## Homo sapiens DCP1B (mRNA-decapping enzyme 1B)

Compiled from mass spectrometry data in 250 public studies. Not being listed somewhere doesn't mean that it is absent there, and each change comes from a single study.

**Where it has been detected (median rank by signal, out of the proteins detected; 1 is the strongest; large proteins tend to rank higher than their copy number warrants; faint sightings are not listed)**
- HEK293T cells (Homo sapiens with Severe acute respiratory syndrome coronavirus 2); #1200 of 5200 (1 study)
- liver endothelial cells; #1700 of 8400 (1 study)
- blood outgrowth endothelial cells; #1800 of 8300 (1 study)
- brain endothelial cells; #1900 of 8500 (1 study)
- kidney endothelial cells; #1900 of 8500 (1 study)
- D283 Med cells; #2100 of 9600 (1 study)
- lung endothelial cells; #2000 of 8500 (1 study)
- aortic endothelial cells; #2100 of 8600 (1 study)
- cardiac endothelial cells; #2100 of 8400 (1 study)
- germinal vesicle oocytes; #1900 of 6000 (1 study)
- testis; #1900 of 5700 (1 study)
- NT2-D1 cells; #1900 of 4800 (1 study)
- NT2 cells; #2300 of 6100 (2 studies, 1500 to 3200)
- ovarian clear cell carcinoma cells; #2400 of 6100 (1 study)
- RC-K8 cells; #2700 of 7800 (1 study)
- dental pulp stem cells; #2200 of 4400 (1 study)
- U2OS cells; #2800 of 6600 (11 studies, middle half 2400 to 3700)
- lentoid bodies; #3300 of 8700 (1 study)
- Ishikawa cells; #3000 of 6800 (1 study)
- lymphoma cell lines; #3500 of 9100 (1 study)
- SeAx cells; #2200 of 3500 (1 study)
- OCI-Ly1 cells; #3300 of 7900 (1 study)
- renal proximal tubular epithelial cells; #3300 of 7500 (1 study)
- renal proximal tubular epithelial cells (Homo sapiens with BK polyomavirus); #3300 of 7500 (1 study)
- MD55A3 cells; #3300 of 7700 (1 study)
- iPSC-derived neural cells; #3500 of 8300 (1 study)
- JJN-3 cells; #3600 of 8400 (1 study)
- iPSC-derived neuronal cells; #3400 of 7600 (1 study)
- NCI-H929 cells; #3600 of 8500 (1 study)
- DAOY cells; #3300 of 7000 (1 study)
- ERα-CALUX cells; #2700 of 4700 (1 study)
- Ewing sarcoma cells; #3400 of 7300 (1 study)
- embryonic stem cells; #3600 of 8100 (4 studies, 3200 to 4500)
- JeKo-1 cells; #3000 of 5500 (1 study)
- tumor pericytes; #3000 of 5600 (1 study)
- KM12SM cells; #3400 of 6700 (1 study)
- embryoid bodies; #3500 of 7200 (1 study)
- LS1034 cells; #3700 of 7900 (1 study)
- HFFF2 cells; #3500 of 6700 (1 study)
- kidney tubular epithelial cells; #4100 of 9200 (1 study)
- NALM-6 cells; #3900 of 8100 (1 study)
- colon; #3000 of 4800 (1 study)
- TIG-3 cells; #3600 of 6700 (1 study)
- induced pluripotent stem cells; #3900 of 7800 (9 studies, middle half 3400 to 5000)
- retinal pigment epithelium; #3700 of 7100 (1 study)
- Jurkat cells; #3900 of 7700 (5 studies, 3200 to 5200)
- HUVEC; #4200 of 8900 (2 studies, 2000 to 6400)
- Ramos cells; #3700 of 6700 (2 studies, 3400 to 4000)
- TT cells; #4100 of 8100 (1 study)
- neural progenitor cells; #3900 of 7500 (2 studies, 3400 to 4400)
- SK-N-BE(2) cells; #3900 of 7600 (1 study)
- MRC-5 cells; #3500 of 5900 (1 study)
- fibroblasts (Homo sapiens with Murine respirovirus); #3900 of 7300 (1 study)
- 22Rv1 cells; #3600 of 6100 (2 studies, 3300 to 3900)
- fibroblasts; #3900 of 7300 (1 study)
- KYSE-270 cells; #4200 of 8300 (1 study)
- CD8+ CAR-T cells; #3700 of 6400 (1 study)
- HFFF-TERT fibroblasts (Homo sapiens with Human betaherpesvirus 5); #3700 of 6200 (1 study)
- KM12C cells; #3800 of 6800 (1 study)
- HMy2.C1R cells; #4100 of 7700 (1 study)
- iPSC-derived neurons; #4200 of 8100 (3 studies, 1800 to 5200)
- MRC-5 cells (Homo sapiens with Simian adenovirus Y25 with Severe acute respiratory syndrome coronavirus 2); #3600 of 5900 (1 study)
- BJ-5ta cells; #3800 of 6400 (1 study)
- HFFF-TERT fibroblasts (Homo sapiens with human cytomegalovirus); #3600 of 5800 (1 study)
- cancer cell lines; #4000 of 6900 (2 studies, 3400 to 4500)
- A-498 cells; #4100 of 7400 (1 study)
- HEK293 cells; #4100 of 7300 (16 studies, middle half 3100 to 4800)
- mesenchymal stem cells; #4000 of 6900 (2 studies, 3800 to 4200)
- RS4;11 cells; #3700 of 5800 (1 study)
- tumor; #3800 of 6200 (1 study)
- HEK293T cells; #4100 of 7200 (16 studies, middle half 3000 to 4400)
- melanoma cells; #4200 of 7400 (1 study)
- induced hepatocytes; #3700 of 5900 (1 study)
- urothelial cells; #4200 of 7500 (1 study)
- urothelial cells (Homo sapiens with BK polyomavirus); #4200 of 7500 (1 study)
- VCaP cells; #4100 of 7100 (1 study)
- MM.1S cells; #4100 of 6800 (5 studies, 2900 to 5500)
- DKFZ-BT40 cells; #3700 of 5600 (1 study)
- U-87 MG cells; #4200 of 7400 (1 study)
- MV4-11 cells; #4200 of 7000 (4 studies, 3900 to 4800)
- LPS141 cells; #4000 of 6600 (1 study)
- cancer-associated fibroblasts; #4000 of 6400 (1 study)
- SW620 cells; #4300 of 7300 (2 studies, 3800 to 4700)
- PL-21 cells; #3800 of 5700 (1 study)
- LS180 cells; #5200 of 11000 (1 study)
- 1BR3-hTERT cells; #4300 of 7400 (1 study)
- A2780 cells; #4400 of 7600 (2 studies, 3300 to 5400)
- SNU-C5 cells (Homo sapiens with Escherichia coli); #4800 of 9100 (1 study)
- MIA PaCa-2 cells; #4100 of 6500 (4 studies, 3900 to 5100)
- ML-2 cells; #3800 of 5800 (1 study)
- mobilized peripheral blood CD34+ cells; #4600 of 8300 (1 study)
- induced neurons; #4400 of 7600 (3 studies, 4100 to 5200)
- HCT116 cells; #4500 of 7800 (9 studies, middle half 3700 to 5000)
- leukemic stem/progenitor cells; #4500 of 7800 (1 study)
- ARPE-19 cells; #4600 of 8300 (1 study)
- T-REx-293 cells; #4300 of 7100 (2 studies, 3300 to 5200)
- SIG-M5 cells; #3900 of 5800 (1 study)
- SNU-C5 cells; #4600 of 8000 (1 study)
- OCI-AML3 cells; #4000 of 6000 (1 study)
- OECM-1 cells; #4200 of 6700 (1 study)
- U937 cells; #4400 of 7300 (1 study)
- 1321N1 cells; #5300 of 11000 (1 study)
- memory T cells; #3800 of 5500 (1 study)
- KM12L4a cells; #3800 of 5600 (1 study)
- GSC456 glioblastoma stem cells; #4300 of 7000 (1 study)
- HFFF2 cells (Homo sapiens with Human betaherpesvirus 5); #4300 of 6800 (1 study)
- medulloblastoma; #4700 of 8200 (1 study)
- BT-474 cells; #4600 of 8000 (2 studies, 3600 to 5600)
- Huh7 cells; #5100 of 9800 (3 studies, 5000 to 5600)
- CD34+ hematopoietic stem/progenitor cells; #4300 of 7000 (1 study)
- VL-17A cells; #4100 of 6100 (1 study)
- fibroblasts (Homo sapiens with human cytomegalovirus); #4200 of 6600 (1 study)
- iPSC-derived dopaminergic neurons; #4900 of 8800 (1 study)
- medulloblastoma tumor; #4700 of 8300 (1 study)
- SH-SY5Y cells; #5000 of 9400 (5 studies, 4100 to 5400)
- RKO cells; #4500 of 7300 (2 studies, 3900 to 5000)
- colorectal cancer organoids; #4100 of 6200 (1 study)
- Flp-In 293 cells; #4600 of 7700 (1 study)
- pancreatic neuroendocrine neoplasm; #4400 of 7000 (1 study)
- articular chondrocytes; #4500 of 7200 (1 study)
- iPSC-derived microglia; #4200 of 6500 (1 study)
- foreskin fibroblasts; #4500 of 7200 (1 study)
- EOL-1 cells; #4000 of 5900 (1 study)
- THP-1 cells; #4400 of 7100 (1 study)
- MCF-7 cells; #4900 of 8400 (4 studies, 3600 to 6000)
- A549 cells (Homo sapiens with Simian adenovirus Y25 with Severe acute respiratory syndrome coronavirus 2); #4400 of 6400 (1 study)
- A549 cells; #4900 of 8100 (8 studies, middle half 4200 to 5700)
- SW480 cells; #5000 of 8200 (4 studies, 4700 to 5900)
- glioma stem cells; #5100 of 8500 (2 studies, 4800 to 5300)
- SEM cells; #5000 of 8100 (1 study)
- HepG2 cells; #5000 of 8200 (7 studies, 2900 to 5500)
- iPSC-derived retinal pigment epithelium; #4800 of 7600 (1 study)
- skin fibroblasts; #4700 of 7300 (2 studies, 3900 to 5600)
- T-ALL cells; #4800 of 7500 (1 study)
- EBC-1 cells; #4700 of 7100 (1 study)
- A549 cells (Homo sapiens with Influenza A virus); #5300 of 8800 (2 studies, 4700 to 5900)
- BT-549 cells; #4900 of 7500 (1 study)
- iPSC-derived midbrain progenitor cells; #4600 of 6700 (1 study)
- SW1463 cells; #5200 of 8600 (1 study)
- OPM-2 cells; #5100 of 8100 (1 study)
- LNCaP cells; #5300 of 8800 (1 study)
- NB1 cells; #5200 of 8300 (2 studies, 4100 to 6300)
- SW1990 cells; #4800 of 7000 (1 study)
- K562 cells; #5200 of 8100 (1 study)
- colorectal tumor; #5800 of 10000 (1 study)
- MAST109 cells; #5500 of 8700 (1 study)
- HAP1 cells; #5500 of 8600 (3 studies, 4400 to 6400)
- HT-1080 cells; #5500 of 8500 (2 studies, 5100 to 5900)
- CD4+ T cells; #5200 of 7700 (1 study)
- iPSC-derived astrocytes (Homo sapiens with JC polyomavirus); #5200 of 7600 (1 study)
- Merkel cell carcinoma xenograft tumor (Homo sapiens with Mus musculus); #6300 of 11000 (1 study)
- SU.86.86 cells; #5500 of 7900 (1 study)
- HEK293 Flp-In cells; #5700 of 8400 (1 study)
- LP-1 cells; #5600 of 8100 (1 study)
- KCNR cells; #5800 of 8700 (1 study)
- SK-MEL-28 cells; #6500 of 11000 (1 study)
- cultured cancer cells; #5800 of 8300 (1 study)
- trophectoderm-like cells; #6000 of 8600 (1 study)
- HT-29 cells; #6300 of 9100 (3 studies, 5200 to 6400)
- iPSC-derived macrophages; #6400 of 9100 (1 study)
- prostate cancer cells; #6800 of 9600 (1 study)

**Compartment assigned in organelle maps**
- cytosol, including cytoskeleton; HCC827 cells, NCI-H322 cells, U251 cells

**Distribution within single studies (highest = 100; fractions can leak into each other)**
- haematopoietic and lymphoid cancer cell lines 100, autonomic ganglia cancer cell lines 81, kidney cancer cell lines 81, endometrium cancer cell lines 74, down to biliary tract cancer cell lines 30
- HCC1937 cells 100, MDA-MB-453 cells 86, SUM185PE cells 69, BT-549 cells 65, down to MDA-MB-468 cells 27
- TT cells 100, KYSE-270 cells 83, SU.86.86 cells 32, COR-L24 cells 26
- Jurkat cells 100, HEK293T cells 88, SK-N-AS cells 76, CAL-33 cells 9
- U2OS cells 100, HEK293T cells 55, HCT116 cells 46, RPE1 cells 40
- fractions of neural stem cells: cytosol 100, whole 86, nucleus 36

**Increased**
- 6 Gy irradiation (48 h) vs untreated, in PBRM1 knockout cells — human 1BR3-hTERT immortalized fibroblasts — 1.4-fold (n=2)
- 22Rv1 prostate cancer cells vs benign RWPE-1 cells, both in MEM — human 22Rv1 prostate cancer cells vs human RWPE-1 benign prostate epithelial cells — quantified only in 22Rv1 (n=3)
- vemurafenib (24 h) vs untreated — human A375 melanoma cells — 1.6-fold (n=3)
- adrenocortical tumour vs normal adrenal tissue — adrenal gland tissue from children — 1.5-fold (n=32)
- SARS-CoV-2 infection (24 h) vs mock — human Calu-3 cells — 1.5-fold (n=3)
- FAM134A/B/C triple knockout vs wild type — day-12 induced neurons derived from human H9 embryonic stem cells — 1.3-fold (n=3)
- FAM134A/B/C, TEX264 and CCPG1 quintuple knockout vs wild type — day-12 induced neurons derived from human H9 embryonic stem cells — 1.6-fold (n=3)
- iPSC 201B7 vs parental dermal fibroblasts — human induced pluripotent stem cells 201B7 vs human dermal fibroblasts HDF1388 in culture — 1.6-fold (n=3)
- chronic BRAF-inhibitor resistant vs parental, both DMSO-treated — human K029A melanoma cells — 35-fold (n=3)
- LNCaP prostate cancer cells vs benign RWPE-1 cells, both in MEM — human LNCaP prostate cancer cells vs human RWPE-1 benign prostate epithelial cells — quantified only in LNCaP (n=3)
- IFN-γ (48 h) vs no IFN-γ, both with PTP4A1 siRNA — human NCI-H1944 lung adenocarcinoma cells — 1.4-fold (n=3)
- 5 uM brequinar (7 days) vs DMSO — human PaTu-8902 pancreatic cancer cells — 1.6-fold (n=3)
- differentiated vs undifferentiated, wild type — human SH-SY5Y neuroblastoma cells — 1.9-fold (n=3)

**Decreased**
- cortical organoids (IDMA medium) vs undifferentiated iPSCs — 10-week cortical organoids differentiated from human induced pluripotent stem cells vs human induced pluripotent stem cells (UCLiOO017-A-1 line) — 6.1-fold (n=3)
- cortical organoids (BrainPhys medium) vs undifferentiated iPSCs — 10-week cortical organoids differentiated from human induced pluripotent stem cells vs human induced pluripotent stem cells (UCLiOO017-A-1 line) — 7.7-fold (n=3)
- embryoid body differentiation vs undifferentiated stem cells — embryoid bodies differentiated from human HS980 embryonic stem cells vs human HS980 embryonic stem cells — 1.7-fold (n=3)
- HSV-1 infection 48 h vs 0 h — human gingival fibroblasts cultured in vitro — 1.7-fold (n=3)
- 5 µM FRB44 vs untreated — patient-derived GNS166 glioma stem cells cultured as adherent neural stem cell cultures — 1.5-fold (n=4)
- BRG1 knockout after 8 months vs early time point — human HCT116 colorectal cancer cells — 1.3-fold (n=2)
- FBXO31 D334N vs wild-type FBXO31, both induced with Shield-1 for 12 h — FBXO31-knockout human HEK293T cells carrying Shield-1-inducible DD-FLAG-FBXO31 — 2.1-fold (n=3)
- MG132 vs DMSO in complete medium — human HEK293T cells — 1.6-fold (n=4)
- MG132 vs DMSO in cysteine-free medium — human HEK293T cells — 1.7-fold (n=4)
- day 60 vs day 5 of maturation, wild type — human iPSC-derived cardiomyocytes — 7.9-fold (n=3)
- day 60 vs day 5 of maturation, cTnC D65A mutant — human iPSC-derived cardiomyocytes — 5.6-fold (n=3)
- day 3 of neuronal differentiation vs undifferentiated iPSCs — human KOLF2.1J iPSCs differentiated into neurons in culture — 1.5-fold (n=5)
- day 7 of neuronal differentiation vs undifferentiated iPSCs — human KOLF2.1J iPSCs differentiated into neurons in culture — 3.4-fold (n=5)
- day 10 of neuronal differentiation vs undifferentiated iPSCs — human KOLF2.1J iPSCs differentiated into neurons in culture — 2.2-fold (n=5)
- day 14 of neuronal differentiation vs undifferentiated iPSCs — human KOLF2.1J iPSCs differentiated into neurons in culture — 2.5-fold (n=5); this study has 2 more such comparisons
- day 4 of differentiation vs day 0 iPSCs — human Ff-I01 iPSCs differentiated into hepatocyte-like cells in 2D culture — 1.6-fold (n=2)
- day 7 of differentiation vs day 0 iPSCs — human Ff-I01 iPSCs differentiated into hepatocyte-like cells in 2D culture — 1.9-fold (n=3)
- day 9 of differentiation vs day 0 iPSCs — human Ff-I01 iPSCs differentiated into hepatocyte-like cells in 2D culture — 2-fold (n=3)
- day 11 of differentiation vs day 0 iPSCs — human Ff-I01 iPSCs differentiated into hepatocyte-like cells in 2D culture — 2.2-fold (n=3); this study has 3 more such comparisons
- 10 nM R1881 vs ethanol vehicle — human LNCaP cells grown in charcoal-stripped serum medium — 1.7-fold (n=3)
- WEHI-092 (6 h) vs DMSO — human MDA-MB-231 breast cancer cells — 1.8-fold (n=5)
- DNMT3L knockout vs wild type — chromatin-enriched fraction of human H9 naive pluripotent stem cells — 1.7-fold (n=3)
- day 59 duct-like organoids vs day 13 pancreatic progenitors — pancreatic cells differentiated in vitro from human embryonic stem cell line HUES8 — 1.4-fold (n=3)
- day 18 vs day 0 of neuronal induction, 2D culture — human ReNcell neural stem cells differentiated into neurons — 1.6-fold (n=2)
- aging vs control — human WI-38 fibroblast cells — 1.9-fold

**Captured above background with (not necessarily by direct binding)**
- RNA1.2 sense probe vs antisense probe — lncRNA RAP-MS pull-downs from human foreskin fibroblasts lytically infected with HCMV Toledo — quantified only in RNA1.2 sense (n=2)
- RNA4.9 sense probe vs antisense probe — lncRNA RAP-MS pull-downs from human foreskin fibroblasts lytically infected with HCMV Toledo — quantified only in RNA4.9 sense (n=2)
- wild-type GCase pull-down vs empty vector control — anti-FLAG pull-downs from human Flp-In T-REx HEK293 cells inducibly expressing V5-FLAG-tagged GCase or empty vector — 7.1-fold (n=2)
- E326K GCase pull-down vs empty vector control — anti-FLAG pull-downs from human Flp-In T-REx HEK293 cells inducibly expressing V5-FLAG-tagged GCase or empty vector — 7.8-fold (n=2)
- L444P GCase pull-down vs empty vector control — anti-FLAG pull-downs from human Flp-In T-REx HEK293 cells inducibly expressing V5-FLAG-tagged GCase or empty vector — 7.1-fold (n=2)
- wild-type TTP-APEX2 pull-down vs GFP-APEX2 pull-down — streptavidin pull-downs of APEX2-labelled proteins from human HEK293 cells expressing APEX2-fused constructs — 4.7-fold (n=3)
- HA-miniTurboID-DPP9 S730A pull-down vs cells without bait, both with thapsigargin — streptavidin pull-downs of biotinylated proteins from human HEK293 DPP9 knockout Flp-In T-REx cells — 7.2-fold (n=2)
- TRMT112-BirA* pull-down vs BirA* alone — BioID streptavidin pull-downs from human HEK293T cells — 2.7-fold (n=5)
- Af1521 beads vs empty beads, with wild-type PARP14 expressed — Af1521 macrodomain pull-downs from human HEK293T cells expressing YFP-PARP14 vs empty control-bead pull-downs from human HEK293T cells expressing YFP-PARP14 — quantified only in WT Af1521 (n=5, technical repeats)
- anti-GFP vs anti-IgG pull-down, cells expressing GFP — immunoprecipitates from human HEK293T cells — quantified only in anti-GFP, GFP (n=3)
- anti-GFP vs anti-IgG pull-down, cells expressing GFP-SPP — immunoprecipitates from human HEK293T cells — quantified only in anti-GFP, GFP-SPP (n=3)
- anti-GFP vs anti-IgG pull-down, cells expressing mRFP-Q74 and GFP — immunoprecipitates from human HEK293T cells — quantified only in anti-GFP, Q74+GFP (n=3)
- anti-GFP vs anti-IgG pull-down, cells expressing mRFP-Q74 and GFP-SPP — immunoprecipitates from human HEK293T cells — quantified only in anti-GFP, Q74+SPP (n=3)
- wild-type TTP-APEX2 pull-down vs GFP-APEX2 control — streptavidin pull-downs of APEX2-labelled proteins from doxycycline-induced human HEK293T cells expressing APEX2 fusion constructs — 6.5-fold (n=3)
- wild-type ZFP36L1-APEX2 pull-down vs GFP-APEX2 control — streptavidin pull-downs of APEX2-labelled proteins from human HEK293T cells expressing APEX2 fusion constructs — 3.4-fold (n=3)
- HA-FBXO31(ΔF-box, D334N) pull-down vs no-bait control, untreated cells — anti-HA pull-downs from FBXO31-knockout human HEK293T cells expressing HA-FBXO31(ΔF-box, D334N) vs FBXO31-knockout human HEK293T cells without HA-tagged bait, anti-HA pull-downs — quantified only in D334N IP (n=3)
- BirA-TAZ pull-down vs BirA empty — streptavidin BioID pull-downs from human LX-2 hepatic stellate cells — quantified only in BirA-TAZ (n=3)
- G3BP1-APEX vs NES-APEX pull-down, both with QUMA-1 and arsenate stress — streptavidin pull-downs of APEX-biotinylated proteins from tetracycline-induced human U2OS cells under sodium arsenate stress — 2.1-fold (n=4)
- GFP-VPS4a pull-down vs GFP control pull-down — anti-GFP pull-downs from human U2OS cells — quantified only in VPS4a bait (n=3)

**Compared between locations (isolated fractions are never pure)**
- fibroblasts vs iPSCs — Homo sapiens — 1.4-fold lower (n=3)
- foreskin fibroblasts vs HS980 embryonic stem cells — Homo sapiens — 1.3-fold lower (n=3)
- nucleus vs whole cell input — human neural stem cells — 2.2-fold lower (n=4)
- nucleus vs cytosol — human neural stem cells — 2.7-fold lower (n=4)

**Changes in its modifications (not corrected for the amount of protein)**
- S147 phosphorylation (Q8IZD4): 10% serum (10 min) vs untreated — human BT-474 cells — 1.6-fold lower (n=4)
- S147 phosphorylation (Q8IZD4): 10% serum (10 min) vs untreated — human cardiac myocytes (HCM) in culture — 3.4-fold lower (n=4)
- S147 phosphorylation (Q8IZD4): 10% serum (10 min) vs untreated — human DLD-1 cells — 1.9-fold lower (n=4)
- S147 phosphorylation (Q8IZD4): MRTX1257 (24 h) vs DMSO — human NCI-H358 lung cancer cells — 1.4-fold higher (n=4)
- S147 phosphorylation (Q8IZD4): 10% serum (10 min) vs untreated — human ML-1 cells — 1.9-fold lower (n=4)
- S147 phosphorylation (Q8IZD4): USP7 inhibitor (4 h) vs untreated — human retinal pigment epithelial cells — 1.6-fold higher (n=2)
- S275 phosphorylation (Q8IZD4): HBSS starvation (1 h) vs fed DMEM — human A549 cells — 2.1-fold higher (n=6)
- S275 phosphorylation (Q8IZD4): VEGFA (15 min) vs untreated — human coronary artery endothelial cells in culture — 1.8-fold higher (n=4)
- S275 phosphorylation (Q8IZD4): 10% serum (10 min) vs untreated — human HaCaT cells — 3.5-fold higher (n=4)
- S275 phosphorylation (Q8IZD4): cisplatin for 24 h vs untreated, V5-CT45 cells — human OVCAR5 ovarian cancer cells — 1.8-fold lower (n=4)
- S275 phosphorylation (Q8IZD4): okadaic acid vs untreated — human retinal pigment epithelial cells — 1.6-fold lower (n=3)
- S275 phosphorylation (Q8IZD4): DYRK1B-SFB overexpression (doxycycline, 36 h) vs DYRK1B control line — human RPE1 epithelial cells — 1.5-fold lower (n=2)
- S275 phosphorylation (Q8IZD4): 4 days vs 0 min of differentiation — human pluripotent stem cells differentiating into cerebral organoids — 1.4-fold higher (n=4)
- S275 phosphorylation (Q8IZD4): 8 days vs 0 min of differentiation — human pluripotent stem cells differentiating into cerebral organoids — 1.3-fold higher (n=4)
- S275 phosphorylation (Q8IZD4): hypertonic shock for 5 min vs untreated control — human WTC11 induced pluripotent stem cells in pluripotency medium — 4.8-fold higher (n=4)
- S283 phosphorylation (Q8IZD4): z-VAD-FMK added to carfilzomib vs carfilzomib alone — human MM.1S multiple myeloma cells — 2.1-fold lower (n=3)
- S283 phosphorylation (Q8IZD4): DYRK1B-SFB overexpression (doxycycline, 36 h) vs DYRK1B control line — human RPE1 epithelial cells — 3-fold lower (n=2)
- S448 phosphorylation (Q8IZD4): DYRK1A(WT)-SFB overexpression vs parental — human RPE-1 retinal pigment epithelial cells — 2.4-fold higher (n=4)
- S448 phosphorylation (Q8IZD4): kinase-dead DYRK1A(K188R)-SFB vs wild-type DYRK1A-SFB overexpression — human RPE-1 retinal pigment epithelial cells — 2.9-fold lower (n=4)
- S448 phosphorylation (Q8IZD4): 10 µM L41 (72 h) vs untreated — human U251 glioblastoma cells — 2.3-fold lower (n=4)
- S448 phosphorylation (Q8IZD4): 10 µM ALGERNON (72 h) vs untreated — human U251 glioblastoma cells — 1.9-fold lower (n=4)
- S511 phosphorylation (Q8IZD4): cisplatin for 24 h vs untreated, V5-CT45 cells — human OVCAR5 ovarian cancer cells — 1.6-fold lower (n=4)
- S511 phosphorylation (Q8IZD4): DYRK1A(WT)-SFB overexpression vs parental — human RPE-1 retinal pigment epithelial cells — 1.8-fold lower (n=4)
- S511 phosphorylation (Q8IZD4): kinase-dead DYRK1A(K188R)-SFB vs wild-type DYRK1A-SFB overexpression — human RPE-1 retinal pigment epithelial cells — 2-fold higher (n=4)
- S566 phosphorylation (Q8IZD4): 10% serum (10 min) vs untreated — human cardiac myocytes (HCM) in culture — 2.1-fold lower (n=4)
- S566 phosphorylation (Q8IZD4): 10% serum (10 min) vs untreated — human ML-1 cells — 1.6-fold lower (n=4)
- S566 phosphorylation (Q8IZD4): vvDD-IL2 vaccinia virus infection vs mock — human PANC-1 pancreatic carcinoma cells — 1.4-fold lower (n=4)
- T362 phosphorylation (Q8IZD4): 30 min anti-IgM stimulation vs unstimulated, both with DMSO solvent — human BL-2 Burkitt lymphoma cells — 2.7-fold lower (n=2)
- T362 phosphorylation (Q8IZD4): vvDD-IL2 vaccinia virus infection vs mock — human PANC-1 pancreatic carcinoma cells — 1.8-fold lower (n=4)
- T392 phosphorylation (Q8IZD4): 30 min anti-IgM stimulation vs unstimulated, both with DMSO solvent — human BL-2 Burkitt lymphoma cells — 1.8-fold lower (n=2)
- T392 phosphorylation (Q8IZD4): 10% serum (10 min) vs untreated — human HepG2 cells — 3.8-fold lower (n=4)
- T392 phosphorylation (Q8IZD4): 4 days vs 0 min of differentiation — human pluripotent stem cells differentiating into cerebral organoids — 1.5-fold lower (n=4)
- T392 phosphorylation (Q8IZD4): 8 days vs 0 min of differentiation — human pluripotent stem cells differentiating into cerebral organoids — 1.5-fold lower (n=4)
- T500 phosphorylation (Q8IZD4): 10% serum (10 min) vs untreated — human HepG2 cells — 2.7-fold lower (n=4)
- Y133 tyrosine phosphorylation (Q8IZD4): CSK inhibitor (15 min) vs DMSO — human TMD8 B-cell lymphoma cells — 1.8-fold higher (n=3)
- Y191 phosphorylation (Q8IZD4): imatinib vs untreated in K562 — human K562 chronic myeloid leukemia cells and their imatinib-resistant derivative ImR — 2.4-fold lower (n=4)
- Y191 phosphorylation (Q8IZD4): regorafenib, selumetinib, vemurafenib and GDC-0994 combination vs vehicle — human SW620 colorectal carcinoma cells — 1.8-fold lower (n=2)